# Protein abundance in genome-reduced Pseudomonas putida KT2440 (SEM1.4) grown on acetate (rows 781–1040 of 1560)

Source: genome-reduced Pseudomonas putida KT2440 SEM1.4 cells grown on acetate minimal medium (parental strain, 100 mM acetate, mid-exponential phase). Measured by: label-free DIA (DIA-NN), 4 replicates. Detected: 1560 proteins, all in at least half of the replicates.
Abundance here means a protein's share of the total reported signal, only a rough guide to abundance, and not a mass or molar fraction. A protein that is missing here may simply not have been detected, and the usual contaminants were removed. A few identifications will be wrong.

1,4-alpha-glucan branching enzyme GlgB (glgB) [Q88FN1]: 98 ppm; Lipopolysaccharide export system protein LptA (lptA) [Q88P98]: 97 ppm; HTH-type transcriptional regulator HexR (hexR) [Q88P32]: 97 ppm; Nucleotide-binding protein PP_1352 (PP_1352) [P59560]: 97 ppm; Transcriptional regulator, LysR family (PP_1262) [Q88NF0]: 97 ppm; Methylmalonate-semialdehyde dehydrogenase (mmsA-1) [Q88Q97]: 97 ppm; 23S rRNA (guanosine-2'-O-)-methyltransferase RlmB (rlmB) [Q88DE7]: 97 ppm; Uncharacterized protein (PP_1795) [Q88LY1]: 96 ppm; Lipopolysaccharide ABC export system, ATP-binding protein (PP_1779) [Q88LZ7]: 95 ppm; Putative phosphoenolpyruvate synthase regulatory protein (PP_2081) [Q88L54]: 95 ppm; Topoisomerase II (PP_4476) [Q88EI6]: 95 ppm; SsrA-binding protein (smpB) [Q88DT6]: 95 ppm; Glutathione S-transferase family protein (PP_2933) [Q88IR6]: 94 ppm; SnoaL-like domain-containing protein (PP_0971) [Q88P82]: 94 ppm; Toluene tolerance ABC efflux transporter, permease (ttg2B) [Q88P93]: 94 ppm; ATP-binding protein, Mrp/Nbp35 family (PP_1098) [Q88NV6]: 94 ppm; DNA-directed DNA polymerase (dnaE) [Q88MG5]: 93 ppm; Isovaleryl-CoA dehydrogenase (ivd) [Q88FM5]: 93 ppm; Aminotransferase, class III (PP_5182) [Q88CJ8]: 93 ppm.
3-ketoacyl-CoA thiolase (fadA) [Q88L01]: 93 ppm; Peptide methionine sulfoxide reductase MsrA (msrA) [Q88QZ8]: 93 ppm; Nucleoprotein/polynucleotide-associated enzyme (PP_1658) [Q88MB6]: 93 ppm; Catalase (katA) [Q88QK9]: 93 ppm; Acyl-CoA dehydrogenase family protein (PP_0370) [Q88QW4]: 92 ppm; Peptidyl-prolyl cis-trans isomerase (fkpB) [Q88Q90]: 92 ppm; Oxygen-dependent coproporphyrinogen-III oxidase (hemF) [Q88RQ6]: 91 ppm; Phospho-2-dehydro-3-deoxyheptonate aldolase, class II (PP_1866) [Q88LR3]: 91 ppm; OmpA family protein (PP_0773) [Q88PS5]: 91 ppm; Oxidoreductase Rmd (rmd) [Q88LX7]: 90 ppm; SH3b domain-containing protein (PP_1245) [Q88NG4]: 90 ppm; Iron-sulfur cluster-binding protein (PP_4259) [Q88F40]: 90 ppm; Acyl-CoA dehydrogenase, putative (PP_1893) [Q88LN6]: 90 ppm; Hydroxycinnamic acid degradation regulator, putative (PP_3359) [Q88HJ7]: 90 ppm; Fusaric acid resistance protein, putative (PP_1266) [Q88NE6]: 90 ppm; Dodecin flavoprotein (PP_0086) [Q88RP3]: 89 ppm; Type VI secretion system baseplate subunit TssG (PP_3096) [Q88IA3]: 89 ppm; Putrescine ABC transporter, periplasmic putrescine-binding protein (potF-1) [Q88CK0]: 88 ppm; Cytochrome c4 (PP_0126) [Q88RK3]: 87 ppm.
Glutamate synthase, large subunit, putative (PP_1060) [Q88NZ3]: 87 ppm; Peptidase, U32 family (PP_2206) [Q88KT3]: 87 ppm; Homoserine O-succinyltransferase (metXS) [Q88CT3]: 87 ppm; ATP-dependent helicase HrpA (hrpA) [Q88EC0]: 86 ppm; Oxidoreductase, FAD-binding, putative (PP_5154) [Q88CM6]: 86 ppm; DUF1456 family protein (PP_1190) [Q88NL7]: 86 ppm; L-threonine aldolase (PP_0321) [Q88R13]: 86 ppm; Lipoprotein (PP_2462) [Q88K30]: 86 ppm; Adenosylmethionine-8-amino-7-oxononanoate aminotransferase (bioA) [Q88D44]: 86 ppm; DUF6602 domain-containing protein (PP_3707) [Q88GL4]: 85 ppm; Chromosome partitioning protein ParA (PP_2161) [Q88KX8]: 85 ppm; Histidine kinase (phoQ) [Q88NM0]: 85 ppm; Methionine biosynthesis protein (metW) [Q88CT2]: 85 ppm; Long-chain-fatty-acid--CoA ligase (fadD2) [Q88EB6]: 85 ppm; Methlytransferase, UbiE/COQ5 family (PP_1987) [Q88LE6]: 84 ppm; GAF domain protein (PP_1877) [Q88LQ2]: 84 ppm; Aminomethyltransferase (gcvT) [Q88CI7]: 83 ppm; Cell division topological specificity factor (minE) [Q88M43]: 83 ppm; Acyl-CoA thioesterase II (tesB) [Q88DR1]: 82 ppm.
OmpA family protein (PP_4669) [Q88DZ9]: 82 ppm; 3-deoxy-manno-octulosonate cytidylyltransferase (kdsB) [Q88LM7]: 81 ppm; 50S ribosomal protein L3 glutamine methyltransferase (prmB) [Q88LV0]: 81 ppm; Cytidylate kinase (cmk) [Q88M04]: 80 ppm; Diaminopimelate epimerase (dapF) [Q88CF3]: 80 ppm; DNA-binding protein HU-alpha (hupA) [Q88C70]: 80 ppm; Hydroxymethylglutaryl-CoA lyase (mvaB) [Q88H25]: 80 ppm; Aldehyde dehydrogenase family protein (PP_5258) [Q88CC3]: 80 ppm; Exodeoxyribonuclease III (xthA) [Q88IV9]: 80 ppm; Enoly-coenzyme A hydratase/isomerase family protein (PP_3491) [Q88H70]: 80 ppm; Glycosyl transferase, group 2 family protein (PP_1792) [Q88LY4]: 80 ppm; Dual-action ribosomal maturation protein DarP (darP) [Q88PA9]: 80 ppm; Metal ABC transporter substrate-binding protein (PP_3804) [Q88GC0]: 80 ppm; dTDP-4-dehydrorhamnose 3,5-epimerase (rmlC) [Q88LZ4]: 79 ppm; OmpA family protein (PP_1128) [Q88NS6]: 79 ppm; Chromosome partitioning protein (PP_0694) [Q88Q04]: 79 ppm; 3-dehydroquinate dehydratase 1 (aroQ1) [Q88QD4]: 78 ppm; Heme iron utilization protein (PP_1358) [Q88N58]: 78 ppm; Transcriptional regulator, AsnC family (PP_4776) [Q88DP7]: 78 ppm.
Lipopolysaccharide export system permease protein LptF (PP_0982) [Q88P71]: 77 ppm; Glutamate synthase, large subunit, putative (PP_0269) [Q88R65]: 77 ppm; Medium-chain-fatty-acid CoA ligase (PP_0763) [Q88PT5]: 77 ppm; Lipoprotein (PP_3014) [Q88II5]: 77 ppm; Pyridoxine/pyridoxamine 5'-phosphate oxidase (pdxH) [Q88NS5]: 76 ppm; UPF0312 protein PP_4981 (PP_4981) [Q88D47]: 76 ppm; CAIB/BAIF family protein (PP_1475) [Q88MU3]: 76 ppm; Probable GTP-binding protein EngB (engB) [Q88RK5]: 75 ppm; DUF748 domain-containing protein (PP_4704) [Q88DW4]: 75 ppm; Arginine N-succinyltransferase (aruG) [Q88EI3]: 75 ppm; Universal stress protein (PP_2132) [Q88L05]: 74 ppm; Transcriptional regulator, Cro/CI family (PP_0852) [Q88PJ8]: 74 ppm; Cbb3-type cytochrome c oxidase subunit (ccoP-2) [Q88F41]: 74 ppm; Transcriptional regulator, TetR family (PP_2144) [Q88KZ5]: 74 ppm; JmjC domain-containing protein (PP_4017) [Q88FR6]: 74 ppm; Leucine-responsive regulatory protein (lrp) [Q88CB0]: 74 ppm; Methionyl-tRNA formyltransferase (fmt) [Q88RR2]: 73 ppm; Alcohol dehydrogenase, zinc-containing (PP_2827) [Q88J22]: 72 ppm; tRNA (guanine-N(7)-)-methyltransferase (trmB) [Q88CS7]: 72 ppm.
Penicillin-binding protein (PP_5084) [Q88CU6]: 72 ppm; Flavohemoglobin expression-modulating QEGLA motif protein (PP_1499) [Q88MS0]: 72 ppm; RNA polymerase sigma factor (algT) [Q88MZ1]: 72 ppm; 3-oxoadipate enol-lactone hydrolase (pcaD) [Q88N36]: 72 ppm; Transcriptional regulator, MarR family (PP_4515) [Q88EF0]: 71 ppm; Sigma-54 dependent response regulator (PP_1066) [Q88NY7]: 71 ppm; Metalloprotease TldD/E C-terminal domain-containing protein (PP_4950) [Q88D77]: 71 ppm; Glycerol-3-phosphate regulon repressor (glpR) [Q88NX9]: 71 ppm; N-carbamoyl-beta-alanine amidohydrolase, putative (PP_0614) [Q88FQ3]: 70 ppm; NAD-capped RNA hydrolase NudC (nudC) [Q88FQ8]: 70 ppm; Periplasmic beta-glucosidase (bglX) [Q88N13]: 70 ppm; Transcriptional regulator, PadR family (PP_1057) [Q88NZ6]: 70 ppm; Cytochrome c oxidase, cbb3-type, subunit I (ccoN-2) [Q88F44]: 70 ppm; Fumarylacetoacetate hydrolase family protein (PP_5153) [Q88CM7]: 70 ppm; ADP compound hydrolase (nudE) [Q88R74]: 70 ppm; Ribosomal RNA small subunit methyltransferase A (rsmA) [Q88QT6]: 70 ppm; L-seryl-tRNA(Sec) selenium transferase (selA) [Q88QJ8]: 69 ppm; Glucose-6-phosphate 1-dehydrogenase (zwf-3) [Q88C32]: 69 ppm; FAD dependent oxidoreductase domain-containing protein (PP_4931) [Q88D96]: 69 ppm.
Beta-propeller fold lactonase family protein (PP_5392) [Q88BZ1]: 68 ppm; Methionine aminopeptidase (map) [Q88MI1]: 68 ppm; Iron ABC transporter, periplasmic iron-binding protein, putative (PP_5196) [Q88CI5]: 68 ppm; Ribosomal RNA small subunit methyltransferase C (rsmC) [Q88PT7]: 68 ppm; DUF4174 domain-containing protein (PP_2396) [Q88K95]: 67 ppm; Lipoprotein, putative (PP_0116) [Q88RL3]: 67 ppm; UDP-N-acetylmuramoyl-tripeptide--D-alanyl-D-alanine ligase (murF) [Q88N80]: 67 ppm; S-adenosylmethionine:tRNA ribosyltransferase-isomerase (queA) [Q88PL8]: 67 ppm; Ribose-5-phosphate isomerase A (rpiA) [Q88CN0]: 66 ppm; Replicative DNA helicase (dnaB) [Q88DF2]: 66 ppm; Ribosomal protein uS12 methylthiotransferase RimO (rimO) [Q88NL0]: 66 ppm; Adenine deaminase (PP_0591) [Q88QA3]: 66 ppm; Homoserine kinase (thrB) [Q88RK8]: 65 ppm; Dipeptide ABC transporter, periplasmic peptide-binding protein (PP_0885) [Q88PG5]: 64 ppm; tRNA/tmRNA (uracil-C(5))-methyltransferase (trmA) [Q88E14]: 64 ppm; Enhancing lycopene biosynthesis protein 2 (elbB) [Q88CG1]: 64 ppm; HIT family protein (PP_0428) [Q88QR0]: 63 ppm; DUF2790 domain-containing protein (PP_4488) [Q88EH5]: 63 ppm; ISPpu8, transposase (PP_1865) [Q877V8]: 63 ppm.
Fe/S biogenesis protein NfuA (nfuA) [Q88KB2]: 63 ppm; N-succinylglutamate 5-semialdehyde dehydrogenase (astD) [Q88EI4]: 62 ppm; ATP-dependent lipid A-core flippase (msbA) [Q88D92]: 62 ppm; OsmC family protein (PP_0425) [Q88QR3]: 62 ppm; tRNA modification GTPase MnmE (mnmE) [P0A175]: 62 ppm; Exodeoxyribonuclease 7 small subunit (xseB) [Q88QG5]: 62 ppm; Lipoprotein, putative (PP_0139) [Q88RJ0]: 62 ppm; Cytosine deaminase (codA) [Q88I13]: 61 ppm; Small-conductance mechanosensitive channel (PP_1353) [Q88N63]: 61 ppm; Glutathione S-transferase family protein (PP_4104) [Q88FJ1]: 61 ppm; Lipid A deacylase (PP_3154) [Q88I47]: 61 ppm; Na+/H+ antiporter (PP_1587) [Q88MI4]: 61 ppm; Bifunctional uridylyltransferase/uridylyl-removing enzyme (glnD) [Q88MI2]: 61 ppm; AhpC/TSA family protein (PP_1235) [Q88NH4]: 60 ppm; Tellurite resistance TerB family protein (PP_1487) [Q88MT1]: 60 ppm; Oxidoreductase, putative (PP_5273) [Q88CA8]: 60 ppm; Aminopeptidase P II (pepP) [Q88CI1]: 60 ppm; Lipopolysaccharide export system protein LptC (lptC) [Q88P97]: 60 ppm; Protease HtpX (htpX) [Q88LQ8]: 59 ppm.
Transporter, NCS1 nucleoside transporter family (PP_4921) [Q88DA6]: 59 ppm; PqiB family protein (PP_0599) [Q88Q96]: 59 ppm; Ribosomal RNA small subunit methyltransferase D (PP_5114) [Q88CR6]: 59 ppm; Aminopyrimidine aminohydrolase (pet18) [Q88I17]: 58 ppm; Anthranilate synthase, component II (trpG) [Q88QR8]: 58 ppm; Renalase (PP_0742) [Q88PV6]: 58 ppm; Translational regulator CsrA (csrA) [Q88G93]: 58 ppm; DUF883 domain-containing protein (PP_2189) [Q88KV0]: 58 ppm; Cytochrome c oxidase, cbb3-type, subunit I (ccoN-1) [Q88F49]: 58 ppm; GGDEF domain protein (PP_0165) [Q88RG5]: 58 ppm; Acyl-homoserine lactone acylase QuiP (quiP) [Q88NU6]: 57 ppm; 1-deoxy-D-xylulose 5-phosphate reductoisomerase (dxr) [Q88MH4]: 57 ppm; Zinc metalloprotease (PP_1598) [Q88MH3]: 57 ppm; Acetylpolyamine aminohydrolase (PP_5340) [Q88C43]: 57 ppm; Alcohol dehydrogenase, zinc-containing (PP_1816) [Q88LW1]: 57 ppm; Glycerate dehydrogenase (hprA) [Q88PT6]: 57 ppm; Response regulator/sensor histidine kinase (PP_3758) [Q88GG6]: 57 ppm; Amino acid ABC transporter, ATP-binding protein (PP_0283) [Q88R51]: 57 ppm; Soluble lytic transglycosylase, putative (PP_2130) [Q88L07]: 57 ppm.
Surface adhesion protein, putative (PP_0168) [Q88RG2]: 57 ppm; Metabolite-proton symporter (PP_1458) [Q88MW0]: 56 ppm; Ribosomal RNA large subunit methyltransferase E (rlmE) [Q88DV0]: 56 ppm; ATP-dependent RNA helicase, DEAD box family (PP_4766) [Q88DQ7]: 56 ppm; N-acetylmuramate/N-acetylglucosamine kinase (amgK) [Q88QT3]: 56 ppm; Oxidoreductase, short chain dehydrogenase/reductase family (PP_3547) [Q88H18]: 55 ppm; Probable septum site-determining protein MinC (minC) [Q88M41]: 55 ppm; Amino acid ABC transporter, periplasmic amino acid-binding protein (PP_0282) [Q88R52]: 55 ppm; Sco1/SenC family protein (PP_0111) [Q88RL8]: 54 ppm; Cation ABC transporter, ATP-binding protein, putative (PP_3802) [Q88GC2]: 54 ppm; Transcriptional regulator, TetR family (PP_3527) [Q88H38]: 54 ppm; Mechanosensing system component YbdG (PP_4533) [Q88ED2]: 54 ppm; Aminotransferase (PP_3786) [Q88GD8]: 54 ppm; Periplasmic protein (PP_3800) [Q88GC4]: 54 ppm; Phospholipid/glycerol acyltransferase domain-containing protein (PP_0756) [Q88PU2]: 53 ppm; Homocysteine S-methyltransferase family protein (PP_0658) [Q88Q40]: 53 ppm; Alginate biosynthesis transcriptional regulatory protein AlgB (algB) [Q88RJ6]: 53 ppm; Nucleoid-associated protein PP_0973 (PP_0973) [Q88P80]: 53 ppm; Ferric siderophore transport system, inner membrane protein ExbD (exbD) [Q88C76]: 53 ppm.
tRNA sulfurtransferase (thiI) [Q88CY4]: 53 ppm; Pca regulon regulatory protein (pcaR) [Q88N41]: 53 ppm; Acetyl-CoA carboxylase, biotin carboxylase, putative (PP_4067) [Q88FM2]: 52 ppm; Acyl-CoA dehydrogenase, putative (PP_3638) [Q88GT0]: 52 ppm; Dual-specificity RNA methyltransferase RlmN (rlmN) [Q88PK0]: 52 ppm; Large ribosomal RNA subunit accumulation protein YceD (PP_1910) [Q88LM0]: 52 ppm; Serine O-acetyltransferase (cysE) [Q88PL0]: 52 ppm; GTP cyclohydrolase-2 (ribA) [Q88QH1]: 52 ppm; Peptidase, U32 family (PP_3497) [Q88H64]: 51 ppm; Dihydropteroate synthase (folP) [Q88DV2]: 51 ppm; Cell division protein (PP_1998) [Q88LD7]: 51 ppm; Lipid-A-disaccharide synthase (lpxB) [Q88MG7]: 51 ppm; Sulfate/thiosulfate import ATP-binding protein CysA (cysA) [Q88CL2]: 51 ppm; OmpA family protein (PP_1502) [Q88MR7]: 51 ppm; UPF0246 protein PP_1289 (PP_1289) [Q88NC3]: 51 ppm; Ketoglutarate semialdehyde dehydrogenase (PP_3602) [Q88GW5]: 51 ppm; ATP-dependent dethiobiotin synthetase BioD (bioD) [Q88QW8]: 50 ppm; UPF0434 protein PP_1901 (PP_1901) [Q88LM8]: 50 ppm; DUF1883 domain-containing protein (PP_3825) [Q88GA0]: 50 ppm.
Uncharacterized protein (PP_0019) [Q88RW0]: 50 ppm; Phosphate acetyltransferase (pta) [Q88PS4]: 50 ppm; Outer-membrane lipoprotein LolB (lolB) [Q88PX4]: 50 ppm; Aminotransferase, class I (PP_0858) [Q88PJ2]: 49 ppm; Ribosomal RNA small subunit methyltransferase G (rsmG) [P0A124]: 49 ppm; Glutathione peroxidase (PP_1874) [Q88LQ5]: 49 ppm; Rod shape determining protein MreC (mreC) [Q88PB6]: 49 ppm; tRNA threonylcarbamoyladenosine biosynthesis protein TsaE (PP_4898) [Q88DC9]: 49 ppm; Ribonuclease T (rnt) [Q88NW8]: 49 ppm; UDP-N-acetylglucosamine--N-acetylmuramyl-(pentapeptide) pyrophosphoryl-undecaprenol N-acetylglucosamine transferase (murG) [Q88N76]: 49 ppm; Deoxyuridine 5'-triphosphate nucleotidohydrolase (dut) [Q88C95]: 49 ppm; Ribosome maturation factor RimP (rimP) [Q88DV5]: 49 ppm; 4-alpha-glucanotransferase (malQ) [Q88FN7]: 49 ppm; Ribosomal RNA large subunit methyltransferase K/L (rlmL) [Q88L39]: 48 ppm; Glycerol kinase (glpK) [Q88NX8]: 48 ppm; tRNA-cytidine(32) 2-sulfurtransferase (ttcA) [Q88MD2]: 48 ppm; DUF2066 domain-containing protein (PP_1666) [Q88MA8]: 47 ppm; Cytochrome c-type protein (PP_3823) [Q88GA2]: 47 ppm; Cell division protein FtsX (ftsX) [Q88CS1]: 47 ppm.
NADH-quinone oxidoreductase subunit A (nuoA) [Q88FH7]: 47 ppm; General amino acid ABC transporter, periplasmic binding protein (aapJ) [Q88NB5]: 47 ppm; DNA translocase FtsK (ftsK) [Q88FS8]: 47 ppm; Glutathione S-transferase family protein (PP_1894) [Q88LN5]: 46 ppm; Exonuclease (PP_0353) [Q88QY1]: 46 ppm; Phosphoheptose isomerase (gmhA) [Q88N89]: 46 ppm; Oxidoreductase, short chain dehydrogenase/reductase family (PP_0592) [Q88QA2]: 46 ppm; 3-ketoacyl-CoA thiolase (fadAx) [Q88KS4]: 46 ppm; SPOR domain-containing protein (PP_2449) [Q88K43]: 45 ppm; Lipoprotein (PP_0512) [Q88QI1]: 45 ppm; Probable efflux pump membrane transporter TtgB (ttgB) [Q88N31]: 45 ppm; Ubiquinone biosynthesis accessory factor UbiK (PP_5235) [Q88CE6]: 45 ppm; Lipoprotein-releasing system ATP-binding protein LolD (lolD) [Q88KY4]: 45 ppm; 3-deoxy-D-manno-octulosonic-acid transferase (kdtA) [Q88D99]: 45 ppm; Alkyl hydroperoxide reductase AhpD (PP_2422) [Q88K69]: 45 ppm; Iron-binding protein IscA (iscA) [Q88PK6]: 45 ppm; Thymidine phosphorylase (PP_0788) [Q88PR0]: 45 ppm; Lipoprotein, putative (PP_4199) [Q88F99]: 45 ppm; Lipoprotein, putative (PP_2121) [Q88L16]: 44 ppm.
5'-nucleotidase SurE (surE) [Q88MF1]: 44 ppm; 2-methylcitrate dehydratase (prpD) [Q88KF2]: 44 ppm; Cadmium translocating P-type ATPase (cadA-2) [Q88CP1]: 43 ppm; tRNA N6-adenosine threonylcarbamoyltransferase (tsaD) [Q88QU6]: 43 ppm; Carbon-nitrogen hydrolase family protein (PP_0382) [Q88QV2]: 43 ppm; Glutathione S-transferase family protein (PP_2536) [Q88JW1]: 43 ppm; Probable cysteine desulfurase (csdA) [Q9Z408]: 43 ppm; Adenine phosphoribosyltransferase (apt) [Q88F33]: 43 ppm; Ribosomal RNA small subunit methyltransferase H (rsmH) [Q88N84]: 43 ppm; Cell division protein (PP_5090) [Q88CU0]: 43 ppm; Hydrolase, isochorismatase family (PP_3806) [Q88GB8]: 43 ppm; 5-oxoprolinase subunit A 2 (pxpA2) [Q88E89]: 42 ppm; Phosphatidylserine decarboxylase proenzyme (psd) [Q88DB9]: 42 ppm.